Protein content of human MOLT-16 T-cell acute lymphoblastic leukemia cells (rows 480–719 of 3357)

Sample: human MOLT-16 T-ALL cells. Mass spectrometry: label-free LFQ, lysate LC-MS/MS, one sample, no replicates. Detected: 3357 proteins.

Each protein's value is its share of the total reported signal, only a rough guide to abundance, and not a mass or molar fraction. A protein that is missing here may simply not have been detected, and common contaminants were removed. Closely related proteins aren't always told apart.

480. PSMA4, Proteasome subunit alpha type-4 [P25789]	340 ppm
481. ACOT7/ACOT7L, Cytosolic acyl coenzyme A thioester hydrolase [O00154]	340 ppm
482. CTPS1, CTP synthase 1 [P17812]	340 ppm
483. TOP2B, DNA topoisomerase 2-beta [Q02880]	340 ppm
484. RALY, RNA-binding protein Raly [Q9UKM9]	340 ppm
485. RAB1B/RAB1C, Ras-related protein Rab-1B [Q9H0U4]	340 ppm
486. SMC2, Structural maintenance of chromosomes protein 2 [O95347]	340 ppm
487. TES, Testin [Q9UGI8]	340 ppm
488. TXNRD1, Thioredoxin reductase 1, cytoplasmic [Q16881]	340 ppm
489. ALDH18A1, Delta-1-pyrroline-5-carboxylate synthase [P54886]	340 ppm
490. PSMC2, 26S proteasome regulatory subunit 7 [P35998]	340 ppm
491. COX4I1, Cytochrome c oxidase subunit 4 isoform 1, mitochondrial [P13073]	340 ppm
492. H1-4/H1-1/H1-6, Histone H1.4 [P10412]	340 ppm
493. RPS15, Small ribosomal subunit protein uS19 [P62841]	330 ppm
494. PSMA3, Proteasome subunit alpha type-3 [P25788]	330 ppm
495. EIF4H, Eukaryotic translation initiation factor 4H [Q15056]	330 ppm
496. NOP58, Nucleolar protein 58 [Q9Y2X3]	330 ppm
497. KHDRBS1/KHDRBS2, KH domain-containing, RNA-binding, signal transduction-associated protein 1 [Q07666]	330 ppm
498. RPL34, Large ribosomal subunit protein eL34 [P49207]	330 ppm
499. USP14, Ubiquitin carboxyl-terminal hydrolase 14 [P54578]	330 ppm
500. LMAN1, Protein ERGIC-53 [P49257]	330 ppm
501. HMGCS1/HMGCS2, Hydroxymethylglutaryl-CoA synthase, cytoplasmic [Q01581]	330 ppm
502. IPO7, Importin-7 [O95373]	330 ppm
503. ACAT1, Acetyl-CoA acetyltransferase, mitochondrial [P24752]	330 ppm
504. SMC3, Structural maintenance of chromosomes protein 3 [Q9UQE7]	330 ppm
505. COPB1, Coatomer subunit beta [P53618]	330 ppm
506. KIF5B, Kinesin-1 heavy chain [P33176]	320 ppm
507. HNRNPUL1, Heterogeneous nuclear ribonucleoprotein U-like protein 1 [Q9BUJ2]	320 ppm
508. EIF3E, Eukaryotic translation initiation factor 3 subunit E [P60228]	320 ppm
509. SEPTIN1, Septin-1 [Q8WYJ6]	320 ppm
510. PUF60, Poly(U)-binding-splicing factor PUF60 [Q9UHX1]	320 ppm
511. RANBP2/RGPD5/RGPD4, E3 SUMO-protein ligase RanBP2 [P49792]	320 ppm
512. NUDT21, Cleavage and polyadenylation specificity factor subunit 5 [O43809]	320 ppm
513. BOLA2, BolA-like protein 2 [Q9H3K6]	320 ppm
514. DOCK2, Dedicator of cytokinesis protein 2 [Q92608]	320 ppm
515. PSAP, Prosaposin [P07602]	320 ppm
516. PSMB1, Proteasome subunit beta type-1 [P20618]	320 ppm
517. RPN2, Dolichyl-diphosphooligosaccharide--protein glycosyltransferase subunit 2 [P04844]	320 ppm
518. HADH, Hydroxyacyl-coenzyme A dehydrogenase, mitochondrial [Q16836]	310 ppm
519. LRRC59, Leucine-rich repeat-containing protein 59 [Q96AG4]	310 ppm
520. CTSC, Dipeptidyl peptidase 1 [P53634]	310 ppm
521. DNMT1, DNA (cytosine-5)-methyltransferase 1 [P26358]	310 ppm
522. ETFA, Electron transfer flavoprotein subunit alpha, mitochondrial [P13804]	310 ppm
523. RPS23, Small ribosomal subunit protein uS12 [P62266]	310 ppm
524. UQCRC1, Cytochrome b-c1 complex subunit 1, mitochondrial [P31930]	310 ppm
525. PSMD11, 26S proteasome non-ATPase regulatory subunit 11 [O00231]	310 ppm
526. PSMD3, 26S proteasome non-ATPase regulatory subunit 3 [O43242]	310 ppm
527. RAP1B/RAP1BL, Ras-related protein Rap-1b [P61224]	310 ppm
528. SUMO2/SUMO4/SUMO3, Small ubiquitin-related modifier 2 [P61956]	310 ppm
529. RPL28, Large ribosomal subunit protein eL28 [P46779]	310 ppm
530. ERO1A/ERO1B, ERO1-like protein alpha [Q96HE7]	300 ppm
531. ADAR, Double-stranded RNA-specific adenosine deaminase [P55265]	300 ppm
532. PSMB8, Proteasome subunit beta type-8 [P28062]	300 ppm
533. HPRT1, Hypoxanthine-guanine phosphoribosyltransferase [P00492]	300 ppm
534. ANP32E, Acidic leucine-rich nuclear phosphoprotein 32 family member E [Q9BTT0]	300 ppm
535. LCP2, Lymphocyte cytosolic protein 2 [Q13094]	300 ppm
536. SRRM2, Serine/arginine repetitive matrix protein 2 [Q9UQ35]	300 ppm
537. ME2, NAD-dependent malic enzyme, mitochondrial [P23368]	300 ppm
538. HNRNPH3, Heterogeneous nuclear ribonucleoprotein H3 [P31942]	300 ppm
539. ACIN1, Apoptotic chromatin condensation inducer in the nucleus [Q9UKV3]	300 ppm
540. ACTR1A, Alpha-centractin [P61163]	300 ppm
541. EIF5B, Eukaryotic translation initiation factor 5B [O60841]	300 ppm
542. SMARCC1, SWI/SNF complex subunit SMARCC1 [Q92922]	300 ppm
543. CSNK2A1/CSNK2A3, Casein kinase II subunit alpha [P68400]	300 ppm
544. ARPC5, Actin-related protein 2/3 complex subunit 5 [O15511]	300 ppm
545. LRRFIP1, Leucine-rich repeat flightless-interacting protein 1 [Q32MZ4]	290 ppm
546. HSPA1B/HSPA1A, Heat shock 70 kDa protein 1B [P0DMV9]	290 ppm
547. LSP1, Lymphocyte-specific protein 1 [P33241]	290 ppm
548. UBAP2L, Ubiquitin-associated protein 2-like [Q14157]	290 ppm
549. ACAA2, 3-ketoacyl-CoA thiolase, mitochondrial [P42765]	290 ppm
550. RECQL, ATP-dependent DNA helicase Q1 [P46063]	290 ppm
551. CBX5, Chromobox protein homolog 5 [P45973]	290 ppm
552. GMFG, Glia maturation factor gamma [O60234]	290 ppm
553. EIF3F, Eukaryotic translation initiation factor 3 subunit F [O00303]	290 ppm
554. NAA15, N-alpha-acetyltransferase 15, NatA auxiliary subunit [Q9BXJ9]	290 ppm
555. EIF3D, Eukaryotic translation initiation factor 3 subunit D [O15371]	290 ppm
556. NUP93, Nuclear pore complex protein Nup93 [Q8N1F7]	280 ppm
557. EZR, Ezrin [P15311]	280 ppm
558. FAU, Ubiquitin-like FUBI-ribosomal protein eS30 fusion protein [P62861]	280 ppm
559. PSMC5, 26S proteasome regulatory subunit 8 [P62195]	280 ppm
560. FARSB, Phenylalanine--tRNA ligase beta subunit [Q9NSD9]	280 ppm
561. CDC37, Hsp90 co-chaperone Cdc37 [Q16543]	280 ppm
562. JPT1, Jupiter microtubule associated homolog 1 [Q9UK76]	280 ppm
563. MACF1, Microtubule-actin cross-linking factor 1, isoforms 1/2/3/4/5 [Q9UPN3]	280 ppm
564. EIF3I, Eukaryotic translation initiation factor 3 subunit I [Q13347]	280 ppm
565. TTLL12, Tubulin--tyrosine ligase-like protein 12 [Q14166]	280 ppm
566. HSP90AB2P, Putative heat shock protein HSP 90-beta 2 [Q58FF8]	280 ppm
567. HSD17B10, 3-hydroxyacyl-CoA dehydrogenase type-2 [Q99714]	280 ppm
568. LONP1, Lon protease homolog, mitochondrial [P36776]	280 ppm
569. BANF1, Barrier-to-autointegration factor [O75531]	280 ppm
570. CNDP2, Cytosolic non-specific dipeptidase [Q96KP4]	280 ppm
571. CD3E, T-cell surface glycoprotein CD3 epsilon chain [P07766]	280 ppm
572. RAD23B, UV excision repair protein RAD23 homolog B [P54727]	280 ppm
573. ANXA7, Annexin A7 [P20073]	280 ppm
574. GCN1, Stalled ribosome sensor GCN1 [Q92616]	280 ppm
575. SRSF2, Serine/arginine-rich splicing factor 2 [Q01130]	280 ppm
576. RHOG, Rho-related GTP-binding protein RhoG [P84095]	280 ppm
577. RRM1, Ribonucleoside-diphosphate reductase large subunit [P23921]	280 ppm
578. SLC25A6, ADP/ATP translocase 3 [P12236]	280 ppm
579. ATP5PD, ATP synthase peripheral stalk subunit d, mitochondrial [O75947]	280 ppm
580. SMC4, Structural maintenance of chromosomes protein 4 [Q9NTJ3]	280 ppm
581. DDX46, Probable ATP-dependent RNA helicase DDX46 [Q7L014]	270 ppm
582. SAE1, SUMO-activating enzyme subunit 1 [Q9UBE0]	270 ppm
583. PDS5A, Sister chromatid cohesion protein PDS5 homolog A [Q29RF7]	270 ppm
584. ADAM10, Disintegrin and metalloproteinase domain-containing protein 10 [O14672]	270 ppm
585. MAP4, Microtubule-associated protein 4 [P27816]	270 ppm
586. PSMC1, 26S proteasome regulatory subunit 4 [P62191]	270 ppm
587. SF3A3, Splicing factor 3A subunit 3 [Q12874]	270 ppm
588. ADSS2/ADSS1, Adenylosuccinate synthetase isozyme 2 [P30520]	270 ppm
589. HSD17B4, Peroxisomal multifunctional enzyme type 2 [P51659]	270 ppm
590. ATP5F1C, ATP synthase F(1) complex subunit gamma, mitochondrial [P36542]	270 ppm
591. RNH1, Ribonuclease inhibitor [P13489]	270 ppm
592. LAP3, Cytosol aminopeptidase [P28838]	270 ppm
593. RNPEP, Aminopeptidase B [Q9H4A4]	270 ppm
594. ADH5, Alcohol dehydrogenase class-3 [P11766]	270 ppm
595. HP1BP3, Heterochromatin protein 1-binding protein 3 [Q5SSJ5]	270 ppm
596. THRAP3, Thyroid hormone receptor-associated protein 3 [Q9Y2W1]	270 ppm
597. HUWE1, E3 ubiquitin-protein ligase HUWE1 [Q7Z6Z7]	270 ppm
598. DPP3, Dipeptidyl peptidase 3 [Q9NY33]	270 ppm
599. RBM39, RNA-binding protein 39 [Q14498]	270 ppm
600. EVL, Ena/VASP-like protein [Q9UI08]	270 ppm
601. ANXA5, Annexin A5 [P08758]	270 ppm
602. PSMD6, 26S proteasome non-ATPase regulatory subunit 6 [Q15008]	270 ppm
603. PGM1, Phosphoglucomutase-1 [P36871]	270 ppm
604. GLO1, Lactoylglutathione lyase [Q04760]	270 ppm
605. HCFC1, Host cell factor 1 [P51610]	270 ppm
606. UBA2, SUMO-activating enzyme subunit 2 [Q9UBT2]	270 ppm
607. LTA4H, Leukotriene A-4 hydrolase [P09960]	260 ppm
608. ALDH9A1, 4-trimethylaminobutyraldehyde dehydrogenase [P49189]	260 ppm
609. FKBP5, Peptidyl-prolyl cis-trans isomerase FKBP5 [Q13451]	260 ppm
610. SARNP, SAP domain-containing ribonucleoprotein [P82979]	260 ppm
611. PSMB2, Proteasome subunit beta type-2 [P49721]	260 ppm
612. CNN2, Calponin-2 [Q99439]	260 ppm
613. U2AF2, Splicing factor U2AF 65 kDa subunit [P26368]	260 ppm
614. NPEPPS/NPEPPSL1, Puromycin-sensitive aminopeptidase [P55786]	260 ppm
615. PABPC4/PABPC4L, Polyadenylate-binding protein 4 [Q13310]	260 ppm
616. PDHB, Pyruvate dehydrogenase E1 component subunit beta, mitochondrial [P11177]	260 ppm
617. MZB1, Marginal zone B- and B1-cell-specific protein [Q8WU39]	260 ppm
618. EIF2S2, Eukaryotic translation initiation factor 2 subunit 2 [P20042]	260 ppm
619. RAB14, Ras-related protein Rab-14 [P61106]	260 ppm
620. DAZAP1, DAZ-associated protein 1 [Q96EP5]	250 ppm
621. RSL1D1, Ribosomal L1 domain-containing protein 1 [O76021]	250 ppm
622. FDPS, Farnesyl pyrophosphate synthase [P14324]	250 ppm
623. GRB2, Growth factor receptor-bound protein 2 [P62993]	250 ppm
624. PSME3, Proteasome activator complex subunit 3 [P61289]	250 ppm
625. SFXN1, Sideroflexin-1 [Q9H9B4]	250 ppm
626. CSK, Tyrosine-protein kinase CSK [P41240]	250 ppm
627. SRP9, Signal recognition particle 9 kDa protein [P49458]	250 ppm
628. COX5A, Cytochrome c oxidase subunit 5A, mitochondrial [P20674]	250 ppm
629. AIP, AH receptor-interacting protein [O00170]	250 ppm
630. TUBA1C, Tubulin alpha-1C chain [Q9BQE3]	250 ppm
631. PRKAR1A, cAMP-dependent protein kinase type I-alpha regulatory subunit [P10644]	250 ppm
632. EIF1AY, Eukaryotic translation initiation factor 1A, Y-chromosomal [O14602]	250 ppm
633. ESYT1, Extended synaptotagmin-1 [Q9BSJ8]	250 ppm
634. UQCRC2, Cytochrome b-c1 complex subunit 2, mitochondrial [P22695]	250 ppm
635. S100A11, Protein S100-A11 [P31949]	250 ppm
636. PPM1G, Protein phosphatase 1G [O15355]	250 ppm
637. STAT3, Signal transducer and activator of transcription 3 [P40763]	250 ppm
638. NNT, NAD(P) transhydrogenase, mitochondrial [Q13423]	250 ppm
639. DEK, Protein DEK [P35659]	240 ppm
640. TCEA1, Transcription elongation factor A protein 1 [P23193]	240 ppm
641. NUTF2, Nuclear transport factor 2 [P61970]	240 ppm
642. HADHB, Trifunctional enzyme subunit beta, mitochondrial [P55084]	240 ppm
643. LASP1/NEBL, LIM and SH3 domain protein 1 [Q14847]	240 ppm
644. DBN1, Drebrin [Q16643]	240 ppm
645. DBNL, Drebrin-like protein [Q9UJU6]	240 ppm
646. CYRIB, CYFIP-related Rac1 interactor B [Q9NUQ9]	240 ppm
647. DYNLL2, Dynein light chain 2, cytoplasmic [Q96FJ2]	240 ppm
648. AHSA1, Activator of 90 kDa heat shock protein ATPase homolog 1 [O95433]	240 ppm
649. SRP72, Signal recognition particle subunit SRP72 [O76094]	240 ppm
650. CDC42/RHOJ/RHOQ, Cell division control protein 42 homolog [P60953]	230 ppm
651. SRRT, Serrate RNA effector molecule homolog [Q9BXP5]	230 ppm
652. DLD, Dihydrolipoyl dehydrogenase, mitochondrial [P09622]	230 ppm
653. DKC1, H/ACA ribonucleoprotein complex subunit DKC1 [O60832]	230 ppm
654. ATP5PB, ATP synthase peripheral stalk subunit b, mitochondrial [P24539]	230 ppm
655. ACADM, Medium-chain specific acyl-CoA dehydrogenase, mitochondrial [P11310]	230 ppm
656. PSMC4, 26S proteasome regulatory subunit 6B [P43686]	230 ppm
657. EIF3M, Eukaryotic translation initiation factor 3 subunit M [Q7L2H7]	230 ppm
658. FLNB, Filamin-B [O75369]	230 ppm
659. ITGB2, Integrin beta-2 [P05107]	230 ppm
660. U2SURP, U2 snRNP-associated SURP motif-containing protein [O15042]	230 ppm
661. U2AF1/U2AF1L4, Splicing factor U2AF 35 kDa subunit [Q01081]	230 ppm
662. VPS35, Vacuolar protein sorting-associated protein 35 [Q96QK1]	230 ppm
663. PSMC3, 26S proteasome regulatory subunit 6A [P17980]	230 ppm
664. ETF1, Eukaryotic peptide chain release factor subunit 1 [P62495]	230 ppm
665. IQGAP2, Ras GTPase-activating-like protein IQGAP2 [Q13576]	230 ppm
666. TXNDC5, Thioredoxin domain-containing protein 5 [Q8NBS9]	230 ppm
667. PSMD4, 26S proteasome non-ATPase regulatory subunit 4 [P55036]	230 ppm
668. CKAP5, Cytoskeleton-associated protein 5 [Q14008]	230 ppm
669. STAT5B, Signal transducer and activator of transcription 5B [P51692]	230 ppm
670. XPNPEP1, Xaa-Pro aminopeptidase 1 [Q9NQW7]	220 ppm
671. GSTO1, Glutathione S-transferase omega-1 [P78417]	220 ppm
672. RBM8A, RNA-binding protein 8A [Q9Y5S9]	220 ppm
673. SDHA, Succinate dehydrogenase [ubiquinone] flavoprotein subunit, mitochondrial [P31040]	220 ppm
674. TYMS, Thymidylate synthase [P04818]	220 ppm
675. PSMD7, 26S proteasome non-ATPase regulatory subunit 7 [P51665]	220 ppm
676. CAPN1, Calpain-1 catalytic subunit [P07384]	220 ppm
677. SNRNP40, U5 small nuclear ribonucleoprotein 40 kDa protein [Q96DI7]	220 ppm
678. PSMC6, 26S proteasome regulatory subunit 10B [P62333]	220 ppm
679. UHRF1, E3 ubiquitin-protein ligase UHRF1 [Q96T88]	220 ppm
680. RNF213, E3 ubiquitin-protein ligase RNF213 [Q63HN8]	220 ppm
681. MAGOHB, Protein mago nashi homolog 2 [Q96A72]	220 ppm
682. OTUB1, Ubiquitin thioesterase OTUB1 [Q96FW1]	220 ppm
683. UGP2, UTP--glucose-1-phosphate uridylyltransferase [Q16851]	220 ppm
684. BAZ1B, Tyrosine-protein kinase BAZ1B [Q9UIG0]	220 ppm
685. BSG, Basigin [P35613]	220 ppm
686. NCAPD2, Condensin complex subunit 1 [Q15021]	220 ppm
687. CHORDC1, Cysteine and histidine-rich domain-containing protein 1 [Q9UHD1]	220 ppm
688. ATP6V1A, V-type proton ATPase catalytic subunit A [P38606]	220 ppm
689. PAFAH1B1, Platelet-activating factor acetylhydrolase IB subunit beta [P43034]	220 ppm
690. IDH1, Isocitrate dehydrogenase [NADP] cytoplasmic [O75874]	220 ppm
691. MYL3, Myosin light chain 3 [P08590]	220 ppm
692. ERP29, Endoplasmic reticulum resident protein 29 [P30040]	220 ppm
693. AP2B1, AP-2 complex subunit beta [P63010]	210 ppm
694. TWF2, Twinfilin-2 [Q6IBS0]	210 ppm
695. GLS, Glutaminase kidney isoform, mitochondrial [O94925]	210 ppm
696. SCP2, Sterol carrier protein 2 [P22307]	210 ppm
697. APRT, Adenine phosphoribosyltransferase [P07741]	210 ppm
698. STRAP, Serine-threonine kinase receptor-associated protein [Q9Y3F4]	210 ppm
699. OXCT1/OXCT2, Succinyl-CoA:3-ketoacid coenzyme A transferase 1, mitochondrial [P55809]	210 ppm
700. CDV3, Protein CDV3 homolog [Q9UKY7]	210 ppm
701. DCK, Deoxycytidine kinase [P27707]	210 ppm
702. HAT1, Histone acetyltransferase type B catalytic subunit [O14929]	210 ppm
703. H1-3, Histone H1.3 [P16402]	210 ppm
704. UBE2I, SUMO-conjugating enzyme UBC9 [P63279]	210 ppm
705. EIF3K, Eukaryotic translation initiation factor 3 subunit K [Q9UBQ5]	210 ppm
706. G3BP2, Ras GTPase-activating protein-binding protein 2 [Q9UN86]	210 ppm
707. ABCF1, ATP-binding cassette sub-family F member 1 [Q8NE71]	210 ppm
708. ATXN2L, Ataxin-2-like protein [Q8WWM7]	210 ppm
709. TRIM25, E3 ubiquitin/ISG15 ligase TRIM25 [Q14258]	210 ppm
710. LIG1, DNA ligase 1 [P18858]	210 ppm
711. SAR1A, Small COPII coat GTPase SAR1A [Q9NR31]	200 ppm
712. TNPO1, Transportin-1 [Q92973]	200 ppm
713. PCK2/PCK1, Phosphoenolpyruvate carboxykinase [GTP], mitochondrial [Q16822]	200 ppm
714. FKBP3, Peptidyl-prolyl cis-trans isomerase FKBP3 [Q00688]	200 ppm
715. CSRP1, Cysteine and glycine-rich protein 1 [P21291]	200 ppm
716. RAP1GDS1, Rap1 GTPase-GDP dissociation stimulator 1 [P52306]	200 ppm
717. SMU1, WD40 repeat-containing protein SMU1 [Q2TAY7]	200 ppm
718. DDX18, ATP-dependent RNA helicase DDX18 [Q9NVP1]	200 ppm
719. MAT2B, Methionine adenosyltransferase 2 subunit beta [Q9NZL9]	200 ppm